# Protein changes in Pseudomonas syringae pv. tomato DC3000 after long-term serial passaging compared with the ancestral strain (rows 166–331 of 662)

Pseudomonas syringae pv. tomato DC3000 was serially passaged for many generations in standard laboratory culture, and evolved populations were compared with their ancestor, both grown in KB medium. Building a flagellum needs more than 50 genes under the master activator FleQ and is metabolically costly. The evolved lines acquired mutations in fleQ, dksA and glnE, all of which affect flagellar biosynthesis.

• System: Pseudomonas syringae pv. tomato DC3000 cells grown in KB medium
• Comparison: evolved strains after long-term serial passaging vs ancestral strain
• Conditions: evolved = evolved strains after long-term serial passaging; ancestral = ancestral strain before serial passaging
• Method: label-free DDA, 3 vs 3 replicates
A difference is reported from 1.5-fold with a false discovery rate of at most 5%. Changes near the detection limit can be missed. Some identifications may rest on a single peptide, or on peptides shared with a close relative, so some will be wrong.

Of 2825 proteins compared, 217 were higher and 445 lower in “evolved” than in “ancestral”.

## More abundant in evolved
Gene or accession	Accession	Protein name	Factor	Same direction in
PSPTO_3809	PSPTO_3809	Oxidoreductase, short chain dehydrogenase/reductase family	2.1-fold	3/3
PSPTO_3275	PSPTO_3275	Transcriptional regulator, LysR family	2.1-fold	3/3
PSPTO_1689	PSPTO_1689	Lipoprotein, putative	2.1-fold	3/3
PSPTO_4180	PSPTO_4180		2.1-fold	3/3
PSPTO_2345	PSPTO_2345	Transporter, putative	2.1-fold	3/3
PSPTO_1758	PSPTO_1758	Transcriptional regulator, TetR family	2.1-fold	3/3
PSPTO_5505	PSPTO_5505	Transcriptional regulator, putative	2-fold	3/3
hemA	Q888C2	Glutamyl-tRNA reductase	2-fold	3/3
PSPTO_4982	PSPTO_4982	Metal ABC transporter ATPase	2-fold	3/3
PSPTO_4107	PSPTO_4107	DUF2288 domain-containing protein	2-fold	3/3
PSPTO_5017	PSPTO_5017	Bifunctional protein PutA	2-fold	3/3
PSPTO_4367	PSPTO_4367	Lipoprotein, putative	2-fold	3/3
rpmH	Q87TR8	Large ribosomal subunit protein bL34	2-fold	3/3
queC	Q87Y44	7-cyano-7-deazaguanine synthase	2-fold	3/3
PSPTO_1874	PSPTO_1874		2-fold	3/3
PSPTO_5323	PSPTO_5323		2-fold	3/3
thrS	Q883H9	Threonine--tRNA ligase	2-fold	3/3
PSPTO_5239	PSPTO_5239	glutathione-specific gamma-glutamylcyclotransferase	1.9-fold	3/3
PSPTO_5326	PSPTO_5326	Rhodanese-like domain protein	1.9-fold	3/3
PSPTO_5510	PSPTO_5510		1.9-fold	3/3
PSPTO_1472	PSPTO_1472		1.9-fold	3/3
PSPTO_2718	PSPTO_2718	non-specific serine/threonine protein kinase	1.9-fold	3/3
PSPTO_5466	PSPTO_5466	YjiS-like domain-containing protein	1.9-fold	3/3
PSPTO_1675	PSPTO_1675	Enterobactin synthase component D	1.9-fold	3/3
PSPTO_2194	PSPTO_2194		1.9-fold	3/3
PSPTO_2070	PSPTO_2070	Cytochrome c2	1.9-fold	3/3
PSPTO_1529	PSPTO_1529	ArsC family protein	1.9-fold	3/3
PSPTO_0977	PSPTO_0977	Penicillin-binding protein 1B	1.9-fold	3/3
PSPTO_4403	PSPTO_4403		1.9-fold	3/3
PSPTO_2851	PSPTO_2851	SCO1/SenC family protein	1.9-fold	3/3
PSPTO_3173	PSPTO_3173	Uncharacterized protein	1.9-fold	3/3
PSPTO_2998	PSPTO_2998	VirK protein	1.9-fold	3/3
PSPTO_1775	PSPTO_1775		1.8-fold	3/3
rlmG	Q87WA9	Ribosomal RNA large subunit methyltransferase G	1.8-fold	3/3
PSPTO_2285	PSPTO_2285	Retropepsin-like aspartic endopeptidase domain-containing protein	1.8-fold	3/3
PSPTO_1420	PSPTO_1420		1.8-fold	3/3
hemL	Q87VY5	Glutamate-1-semialdehyde 2,1-aminomutase	1.8-fold	3/3
tusA	Q884S0	Sulfur carrier protein TusA	1.8-fold	3/3
PSPTO_3574	PSPTO_3574	TonB-dependent siderophore receptor, putative	1.8-fold	3/3
rpsO	Q87WQ7	Small ribosomal subunit protein uS15	1.8-fold	3/3
PSPTO_5361	PSPTO_5361	Methyltransferase domain-containing protein	1.8-fold	3/3
PSPTO_0763	PSPTO_0763		1.8-fold	3/3
rpmJ	P61114	Large ribosomal subunit protein bL36	1.8-fold	3/3
purL	Q886W6	Phosphoribosylformylglycinamidine synthase	1.8-fold	3/3
PSPTO_0162	PSPTO_0162	3-oxoadipate enol-lactone hydrolase family protein	1.8-fold	3/3
rplQ	Q889U5	Large ribosomal subunit protein bL17	1.8-fold	3/3
PSPTO_1479	PSPTO_1479		1.8-fold	3/3
mtgA	Q88AF9	Biosynthetic peptidoglycan transglycosylase	1.8-fold	3/3
atpA	Q87TT2	ATP synthase subunit alpha	1.8-fold	3/3
PSPTO_4761	PSPTO_4761	Protein kinase domain-containing protein	1.8-fold	3/3
PSPTO_5511	PSPTO_5511	Biotin carboxylase	1.8-fold	3/3
rplV	Q889W6	Large ribosomal subunit protein uL22	1.8-fold	3/3
atpC	Q87TT5	ATP synthase epsilon chain	1.8-fold	3/3
gcvT	Q88AS0	Aminomethyltransferase	1.7-fold	3/3
PSPTO_4865	PSPTO_4865		1.7-fold	3/3
PSPTO_3175	PSPTO_3175	SPOR domain-containing protein	1.7-fold	3/3
PSPTO_3598	PSPTO_3598	Deferrochelatase	1.7-fold	3/3
atpH	Q87TT1	ATP synthase subunit delta	1.7-fold	3/3
PSPTO_2592	PSPTO_2592		1.7-fold	3/3
PSPTO_5069	PSPTO_5069		1.7-fold	3/3
atpF	Q87TT0	ATP synthase subunit b	1.7-fold	3/3
PSPTO_3836	PSPTO_3836	Large ribosomal RNA subunit accumulation protein YceD	1.7-fold	3/3
PSPTO_0612	PSPTO_0612	Conserved domain protein	1.7-fold	3/3
lpxK	Q87YF5	Tetraacyldisaccharide 4'-kinase	1.7-fold	2/2
PSPTO_4529	PSPTO_4529	Uncharacterized protein	1.7-fold	3/3
tgt	Q887B0	Queuine tRNA-ribosyltransferase	1.7-fold	3/3
PSPTO_4368	PSPTO_4368	Lipoprotein, putative	1.7-fold	3/3
PSPTO_3599	PSPTO_3599	Conserved domain protein	1.7-fold	3/3
PSPTO_4581	PSPTO_4581	Peptidyl-prolyl cis-trans isomerase	1.7-fold	3/3
PSPTO_3521	PSPTO_3521		1.7-fold	3/3
PSPTO_5343	Q87UF5	Probable Fe(2+)-trafficking protein	1.7-fold	3/3
pyrD	Q883P1	Dihydroorotate dehydrogenase (quinone)	1.7-fold	3/3
rimO	Q87Y01	Ribosomal protein uS12 methylthiotransferase RimO	1.7-fold	3/3

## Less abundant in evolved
Id	Protein	Factor	Same direction in
PSPTO_3226	Knr4/Smi1-like domain-containing protein	5.7-fold	3/3
PSPTO_0203	cysteine synthase	5.7-fold	3/3
PSPTO_1982		5.7-fold	3/3
PSPTO_2083	Uncharacterized protein	5.7-fold	3/3
PSPTO_3530	Alginate biosynthesis protein AlgA	5.5-fold	3/3
PSPTO_1959		5.5-fold	3/3
PSPTO_0912	Methyl-accepting chemotaxis protein	5.5-fold	3/3
PSPTO_3478	DUF2789 domain-containing protein	5.4-fold	3/3
PSPTO_1970		5.4-fold	3/3
PSPTO_0855	ParA family protein	5.3-fold	3/3
PSPTO_1913	Carrier domain-containing protein	5.2-fold	3/3
PSPTO_2772	DUF3830 family protein	5.2-fold	3/3
PSPTO_1066	Methyl-accepting chemotaxis protein	5.1-fold	3/3
PSPTO_1451	Glycosyl hydrolase-like 10 domain-containing protein	5-fold	3/3
PSPTO_3616	Peptidase C14 caspase domain-containing protein	5-fold	3/3
PSPTO_0743	Oxidoreductase, short chain dehydrogenase/reductase family	5-fold	3/3
PSPTO_4630	Transcriptional regulator, PbsX family	5-fold	3/3
PSPTO_1596	UPF0337 protein PSPTO_1596	4.9-fold	3/3
PSPTO_2249	Uncharacterized protein	4.8-fold	3/3
PSPTO_5635	Uncharacterized protein	4.6-fold	2/2
PSPTO_4325	Uncharacterized protein	4.6-fold	3/3
PSPTO_1933		4.6-fold	3/3
PSPTO_2475	Methyl-accepting chemotaxis protein	4.5-fold	3/3
PSPTO_3525	CheA signal transduction histidine kinase	4.5-fold	3/3
PSPTO_1283	Heme oxygenase, putative	4.5-fold	2/2
PSPTO_1985	MotB protein	4.4-fold	3/3
fumC	Fumarate hydratase class II	4.4-fold	3/3
PSPTO_0156	DUF883 domain-containing protein	4.4-fold	3/3
PSPTO_1961		4.4-fold	3/3
PSPTO_4723	DUF1330 domain-containing protein	4.4-fold	2/2
PSPTO_1489	Xenobiotic reductase, putative	4.3-fold	3/3
PSPTO_1707	L-sorbosone dehydrogenase	4.3-fold	3/3
PSPTO_1507	DUF4398 domain-containing protein	4.3-fold	3/3
PSPTO_1989	DUF2802 domain-containing protein	4.2-fold	2/2
PSPTO_1619	Uncharacterized protein	4.2-fold	3/3
PSPTO_0453	DUF2780 domain-containing protein	4.2-fold	3/3
PSPTO_1946	Glycosyl transferase, group 2 family protein	4.2-fold	3/3
PSPTO_B0071	Surface exclusion protein, putative	4.1-fold	3/3
cheB1	Protein-glutamate methylesterase/protein-glutamine glutaminase 1	4.1-fold	3/3
PSPTO_3174	DUF883 domain-containing protein	4.1-fold	3/3
PSPTO_0330	Inhibitor of vertebrate lysozyme	4.1-fold	3/3
PSPTO_1588	Uncharacterized protein	4-fold	3/3
PSPTO_4686		4-fold	3/3
PSPTO_1954		3.9-fold	3/3
PSPTO_3133	Methyltransferase, putative	3.9-fold	2/2
mobA	Molybdenum cofactor guanylyltransferase	3.9-fold	2/2
PSPTO_1984		3.9-fold	2/2
PSPTO_1956		3.9-fold	2/2
PSPTO_0281	MvaT DNA-binding domain-containing protein	3.8-fold	3/3
PSPTO_1338		3.8-fold	3/3
PSPTO_2695	PRISE-like Rossmann-fold domain-containing protein	3.8-fold	2/2
PSPTO_0406	cyclic-guanylate-specific phosphodiesterase	3.8-fold	3/3
PSPTO_1963	STAS domain protein	3.8-fold	3/3
PSPTO_1969		3.8-fold	3/3
PSPTO_3569	DUF1652 domain-containing protein	3.7-fold	3/3
PSPTO_5230	Flagellar protein FliL	3.7-fold	3/3
PSPTO_4047	Uncharacterized protein	3.7-fold	2/2
PSPTO_5263		3.7-fold	3/3
PSPTO_1633		3.6-fold	3/3
PSPTO_3536	Glycosyl transferase, group 1 family protein PslI	3.6-fold	3/3
PSPTO_4295	DnaJ domain protein	3.6-fold	2/2
PSPTO_0297	Uncharacterized protein	3.6-fold	3/3
PSPTO_1980		3.5-fold	3/3
PSPTO_1972		3.5-fold	2/2
PSPTO_1056	Oxidoreductase, short chain dehydrogenase/reductase family	3.5-fold	2/2
PSPTO_1061	Methyl-accepting chemotaxis protein	3.5-fold	2/2
PSPTO_1195	Cyclic di-GMP-binding protein	3.5-fold	3/3
PSPTO_0744	Thiolase family protein	3.5-fold	3/3
PSPTO_2061	Transglutaminase-like domain protein	3.4-fold	3/3
PSPTO_1935		3.4-fold	3/3
PSPTO_0152		3.4-fold	3/3
PSPTO_2506	Lipoprotein, putative	3.4-fold	3/3
PSPTO_1979		3.4-fold	3/3

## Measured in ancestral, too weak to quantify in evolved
Gene or accession	Protein name	Replicates detected
PSPTO_5406		3/3
dinB	DNA polymerase IV	3/3
PSPTO_5436	Rhs element Vgr protein	3/3
PSPTO_3556		3/3
PSPTO_4272	Uncharacterized protein	3/3
PSPTO_2492	Oxidoreductase, short-chain dehydrogenase/reductase family	3/3
PSPTO_1362	Bleomycin resistance protein	3/3
PSPTO_3231	Transcriptional regulator, LysR family	3/3
PSPTO_2422	DNA recombination protein RmuC	3/3
PSPTO_3139	MmcQ/YjbR family DNA-binding protein	3/3
PSPTO_1955		3/3
hrpZ	Harpin HrpZ	3/3
PSPTOA0036		3/3
PSPTO_4293	histidine kinase	3/3
PSPTO_3090	Nickel ABC transporter, permease protein, putative	3/3
PSPTO_2042	Serine aminopeptidase S33 domain-containing protein	3/3
PSPTO_4543	GAF domain/GGDEF domain/EAL domain protein	3/3
PSPTO_2510		3/3
PSPTO_3537	Membrane protein PslJ	3/3
PSPTO_5514	Conserved domain protein	3/3